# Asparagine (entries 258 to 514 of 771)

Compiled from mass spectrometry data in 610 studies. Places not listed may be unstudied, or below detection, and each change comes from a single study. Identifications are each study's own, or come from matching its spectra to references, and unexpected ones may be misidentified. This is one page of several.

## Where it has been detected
- JHOC-5 cells (Homo sapiens) | 1 study
- skin-derived cells (Homo sapiens) | 1 study
- BT-474 cells (Homo sapiens) | 1 study
- CAL-120 cells (Homo sapiens) | 1 study
- HCC1806 cells (Homo sapiens) | 1 study
- Hs 578T cells (Homo sapiens) | 1 study
- SUM159PT cells (Homo sapiens) | 1 study
- pulmonary artery smooth muscle cells (Homo sapiens) | 1 study
- MDA-MB-453 cells (Homo sapiens) | 1 study
- lymphoblastoid cells (Homo sapiens) | 1 study
- HT-1080 cells (Homo sapiens) | 1 study
- iPSC-derived cardiomyocytes (Homo sapiens) | 1 study
- lung tumor (Homo sapiens) | 1 study
- T cells (Homo sapiens) | 1 study
- MIA PaCa-2 cells (Homo sapiens) | 1 study
- iPSC-derived microglia (Homo sapiens) | 1 study
- red blood cells (Homo sapiens with Plasmodium falciparum) | 1 study
- A375-VR cells (Homo sapiens) | 1 study
- red blood cells (Homo sapiens with Babesia divergens) | 1 study
- MCF10A cells (Homo sapiens) | 1 study
- natural killer cells (Homo sapiens) | 1 study
- IMR-90 cells (Homo sapiens) | 1 study
- H1299 cells (Homo sapiens) | 1 study
- A-498 cells (Homo sapiens) | 1 study
- UMRC-2 cells (Homo sapiens) | 1 study
- UMRC-6 cells (Homo sapiens) | 1 study
- A549 cells (Homo sapiens) | 1 study
- clear cell renal cell carcinoma (Homo sapiens) | 1 study
- kidney (Homo sapiens) | 1 study
- right atrium (Homo sapiens) | 1 study
- cerebral cortex (Homo sapiens) | 1 study
- lymphoblastoid cell lines (Homo sapiens) | 1 study
- neural progenitor cells (Homo sapiens) | 1 study
- iPSC-derived neural progenitor cells (Homo sapiens) | 1 study
- iPSC-derived forebrain neurons (Homo sapiens) | 1 study
- 143B cells (Homo sapiens) | 1 study
- 143B cells (Homo sapiens with Saccharomyces cerevisiae) | 1 study
- NALM-6 cells (Homo sapiens) | 1 study
- REH cells (Homo sapiens) | 1 study
- MDS-L cells (Homo sapiens) | 1 study
- SEM cells from CNS (Homo sapiens) | 1 study
- glioma stem cells (Homo sapiens) | 1 study
- shoot (Hordeum vulgare) | 1 study
- edible part (Lactuca sativa) | 1 study
- seed (Lens culinaris) | 1 study
- liver (Macaca fascicularis) | 1 study
- blood serum (Macaca fascicularis) | 1 study
- hepatic portal vein serum (Macaca fascicularis) | 1 study
- blood plasma (Macaca mulatta) | 1 study
- edible part (Malus domestica) | 1 study
- pupa (Megachile rotundata) | 1 study
- brain (Mesocricetus auratus) | 1 study
- cecal contents (Mesocricetus auratus) | 1 study
- juvenile (Metacarcinus magister) | 1 study
- blood plasma (Mirounga angustirostris) | 1 study
- cultured cells (Mortierella alpina) | 1 study
- gut (Mus musculus) | 1 study
- epididymal white adipose tissue (Mus musculus) | 1 study
- pre-B cells (Mus musculus) | 1 study
- YA95 lymphoma cells (Mus musculus) | 1 study
- AGY571 cells (Mus musculus) | 1 study
- induced pluripotent stem cells (Mus musculus) | 1 study
- embryonic stem cells (Mus musculus) | 1 study
- feces (Mus musculus with Clostridia) | 1 study
- hypothalamus (Mus musculus) | 1 study
- nucleus accumbens (Mus musculus) | 1 study
- cecal contents (Mus musculus with Clostridioides difficile) | 1 study
- blood serum (Mus musculus with Pseudomonas aeruginosa) | 1 study
- tumor interstitial fluid (Mus musculus) | 1 study
- C2C12 myoblasts (Mus musculus) | 1 study
- anterior cortex (Mus musculus) | 1 study
- soft tissue sarcoma (Mus musculus) | 1 study
- cecal contents (Mus musculus with Bacteroides thetaiotaomicron with Clostridium sporogenes with Escherichia coli) | 1 study
- cecal contents (Mus musculus with Bacteroides thetaiotaomicron with Clostridium sporogenes with Escherichia coli with Clostridioides difficile) | 1 study
- cecal contents (Mus musculus with Bacteroides thetaiotaomicron) | 1 study
- feces (Mus musculus with Anaerostipes sp.) | 1 study
- feces (Mus musculus with Citrobacter portucalensis) | 1 study
- urine (Mus musculus with Bacteroides thetaiotaomicron with Collinsella aerofaciens with Eubacterium rectale with Parabacteroides distasonis with Edwardsiella tarda) | 1 study
- urine (Mus musculus with Bacteroides thetaiotaomicron with Collinsella aerofaciens with Eubacterium rectale with Parabacteroides distasonis with Edwardsiella tarda with Clostridium sporogenes) | 1 study
- urine (Mus musculus with Bacteroides thetaiotaomicron) | 1 study
- urine (Mus musculus with Anaerostipes sp.) | 1 study
- urine (Mus musculus with Citrobacter portucalensis) | 1 study
- cecal contents (Mus musculus with Citrobacter portucalensis) | 1 study
- blood serum (Mus musculus with Bacteroides thetaiotaomicron with Collinsella aerofaciens with Eubacterium rectale with Parabacteroides distasonis with Edwardsiella tarda) | 1 study
- blood serum (Mus musculus with Bacteroides thetaiotaomicron) | 1 study
- blood serum (Mus musculus with Clostridium sporogenes) | 1 study
- blood serum (Mus musculus with Anaerostipes sp.) | 1 study
- blood serum (Mus musculus with Citrobacter portucalensis) | 1 study
- blood plasma (Mus musculus with Plasmodium chabaudi) | 1 study
- podocytes (Mus musculus) | 1 study
- macrophages (Mus musculus) | 1 study
- macrophages (Mus musculus with Homo sapiens) | 1 study
- peritoneal macrophages (Mus musculus) | 1 study
- stress erythroid progenitors (Mus musculus) | 1 study
- red blood cells (Mus musculus) | 1 study
- duodenum (Mus musculus) | 1 study
- skeletal muscle (tibialis anterior) (Mus musculus) | 1 study
- skeletal muscle (upper arm) (Mus musculus) | 1 study
- 4T1 cells (Mus musculus) | 1 study
- cecum (Mus musculus with Escherichia coli) | 1 study
- hematopoietic stem and progenitor cells (Mus musculus) | 1 study
- tumor-infiltrating neutrophils (Mus musculus) | 1 study
- intestinal epithelial cells (Mus musculus) | 1 study
- Fh1fl/fl cells (Mus musculus) | 1 study
- Fh1-/- cells (Mus musculus) | 1 study
- kidney epithelial cells (Mus musculus) | 1 study
- subcutaneous adipose tissue (Mus musculus) | 1 study
- mesenchymal stem cells (Mus musculus) | 1 study
- spleen B cells (Mus musculus) | 1 study
- hypothalamus neurons (Mus musculus) | 1 study
- tumor-associated myeloid cells (Mus musculus) | 1 study
- blood CD8+ T cells (Mus musculus) | 1 study
- spleen and lymph node CD8+ T cells (Mus musculus) | 1 study
- cecal contents (Mus musculus with Eggerthella lenta) | 1 study
- large intestine contents (Mus musculus) | 1 study
- large intestine contents (Mus musculus with Eggerthella lenta) | 1 study
- small intestine contents (Mus musculus with Eggerthella lenta) | 1 study
- choroid plexus (Mus musculus) | 1 study
- spleen macrophages (Mus musculus) | 1 study
- liver macrophages (Mus musculus) | 1 study
- dorsal root ganglion (Mus musculus) | 1 study
- cultured kidney cells (Mus musculus) | 1 study
- fetal brain (Mus musculus) | 1 study
- fetal heart (Mus musculus) | 1 study
- fetal liver (Mus musculus) | 1 study
- colon contents (Mus musculus) | 1 study
- HY19636 cells (Mus musculus) | 1 study
- MEL cells (Mus musculus) | 1 study
- erythroid progenitor cells (Mus musculus) | 1 study
- blood (Mus musculus) | 1 study
- brainstem (Mus musculus) | 1 study
- small intestine (Mus musculus) | 1 study
- embryonic liver (Mus musculus) | 1 study
- embryonic cerebrospinal fluid (Mus musculus) | 1 study
- colon mucosa (Mus musculus) | 1 study
- extraocular muscle (Mus musculus) | 1 study
- CAR-T cells (Mus musculus) | 1 study
- CD8 CAR-T cells (Mus musculus) | 1 study
- bladder (Mus musculus) | 1 study
- pancreas (Mus musculus) | 1 study
- thymus (Mus musculus) | 1 study
- tongue (Mus musculus) | 1 study
- microglia (Mus musculus) | 1 study
- proximal small intestine contents (Mus musculus) | 1 study
- mid small intestine contents (Mus musculus) | 1 study
- distal small intestine contents (Mus musculus) | 1 study
- white adipose tissue (Mus musculus) | 1 study
- amygdala (Mus musculus) | 1 study
- feces (Mus musculus with Limosilactobacillus reuteri) | 1 study
- bronchoalveolar lavage fluid (Mus musculus) | 1 study
- bone marrow-derived macrophages (Mus musculus with Escherichia coli) | 1 study
- Pfa1 cells (Mus musculus) | 1 study
- extensor digitorum longus muscle (Mus musculus) | 1 study
- lung tumor-derived cell lines (Mus musculus) | 1 study
- MPNST cell lines (Mus musculus) | 1 study
- 3T3-L1 cells (Mus musculus) | 1 study
- HY15549 cells (Mus musculus) | 1 study
- natural killer cells (Mus musculus) | 1 study
- astrocytes (Mus musculus) | 1 study
- portal vein plasma (Mus musculus) | 1 study
- small cell lung cancer cells (Mus musculus) | 1 study
- T cells (Mus musculus) | 1 study
- splenic Tfh cells (Mus musculus) | 1 study
- edible part (Musa acuminata) | 1 study
- cultured cells (Navicula pelliculosa) | 1 study
- cultured cells (Navicula perminuta) | 1 study
- leaf (Nicotiana tabacum with Cucumber mosaic virus) | 1 study
- cultured cells (Nitzschia lecointei) | 1 study
- edible part (Ocimum basilicum) | 1 study
- blood serum (Oncorhynchus mykiss) | 1 study
- skeletal muscle (Oryctolagus cuniculus) | 1 study
- whole plant (Oryza sativa) | 1 study
- rumen fluid (Ovis aries) | 1 study
- leaf (Panicum maximum) | 1 study
- fruit (Phoenix dactylifera) | 1 study
- cultured cells (Plasmodium falciparum) | 1 study
- infected red blood cells (Plasmodium falciparum) | 1 study
- leaf (Populus tremula x Populus tremuloides) | 1 study
- cultured cells (Porphyromonas gingivalis) | 1 study
- cultured cells (Prochlorococcus marinus) | 1 study
- edible part (Prunus persica) | 1 study
- edible part (Pyrus communis) | 1 study
- acorn (Quercus ilex) | 1 study
- leaf (Quercus ilex) | 1 study
- root (Quercus ilex) | 1 study
- brain (Rattus norvegicus) | 1 study
- duodenum (Rattus norvegicus) | 1 study
- ileum (Rattus norvegicus) | 1 study
- kidney cortex (Rattus norvegicus) | 1 study
- kidney outer medulla (Rattus norvegicus) | 1 study
- urine (Rattus norvegicus) | 1 study
- amniotic fluid (Rattus norvegicus) | 1 study
- retina (Rattus norvegicus) | 1 study
- renal medulla (Rattus norvegicus) | 1 study
- cecum (Rattus norvegicus) | 1 study
- H9c2 cells (Rattus norvegicus) | 1 study
- esophageal epithelium (Rattus norvegicus) | 1 study
- gastrocnemius muscle (Rattus norvegicus) | 1 study
- kidney (Rattus norvegicus) | 1 study
- lung (Rattus norvegicus) | 1 study
- brown adipose tissue (Rattus norvegicus) | 1 study
- white adipose tissue (Rattus norvegicus) | 1 study
- cortex (Rattus norvegicus) | 1 study
- hypothalamus (Rattus norvegicus) | 1 study
- skeletal muscle (vastus lateralis) (Rattus norvegicus) | 1 study
- adrenal gland (Rattus norvegicus) | 1 study
- colon (Rattus norvegicus) | 1 study
- spleen (Rattus norvegicus) | 1 study
- ovary (Rattus norvegicus) | 1 study
- small intestine (Rattus norvegicus) | 1 study
- vena cava (Rattus norvegicus) | 1 study
- cerebrospinal fluid (Rattus norvegicus) | 1 study
- cerebral cortex (Rattus norvegicus) | 1 study
- mesenchymal stem cells (Rattus norvegicus) | 1 study
- INS-1 832/13 cells (Rattus norvegicus) | 1 study
- cultured cells (Ruegeria pomeroyi) | 1 study
- cultured cells (Salmonella enterica) | 1 study
- adult female worms (Schistosoma mansoni) | 1 study
- edible part (Solanum lycopersicum) | 1 study
- fruit (Solanum lycopersicum) | 1 study
- edible part (Solanum tuberosum) | 1 study
- blood plasma (Sorex araneus) | 1 study
- edible part (Spinacia oleracea) | 1 study
- cultured cells (Streptococcus gordonii) | 1 study
- cultured cells (Streptococcus oralis) | 1 study
- feces (Sus scrofa) | 1 study
- feces (Sus scrofa with Escherichia coli) | 1 study
- kidney perfusate (Sus scrofa) | 1 study
- urine (Sus scrofa) | 1 study
- blood plasma (Tamiasciurus hudsonicus) | 1 study
- flag leaf (Triticum aestivum) | 1 study
- cultured cells (Trypanosoma brucei brucei) | 1 study
- cultured cells (Veillonella parvula) | 1 study
- seed (Vigna unguiculata) | 1 study
- wine (Vitis vinifera) | 1 study
- V1 blastomere of 8-cell embryo (Xenopus laevis) | 1 study
- tadpole (Xenopus tropicalis) | 1 study
- tail (Xenopus tropicalis) | 1 study
- whole tadpole (Xenopus tropicalis) | 1 study
- endosperm (Zea mays) | 1 study
- leaf (Zea mays with Cochliobolus heterostrophus) | 1 study
- shoot (Zea mays) | 1 study
- kernel (Zea mays) | 1 study
- small intestine contents (microbial community with Mus musculus) | 1 study
- cecal contents (microbial community with Mus musculus) | 1 study
- cecal microbiota (microbial community) | 1 study
- open ocean surface seawater (microbial community) | 1 study
- feces (microbial community with Canis lupus familiaris) | 1 study
- small intestine lumen (microbial community with Homo sapiens) | 1 study
- stool (microbial community with Homo sapiens) | 1 study
- lake water (microbial community) | 1 study
- open ocean seawater (microbial community) | 1 study
- cultured cells (microbial community) | 1 study
- deep chlorophyll maximum (microbial community) | 1 study
- oceanic water column (microbial community) | 1 study

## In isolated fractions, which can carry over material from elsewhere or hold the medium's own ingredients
- culture medium (Mus musculus) | 3 studies
- culture medium (Homo sapiens) | 2 studies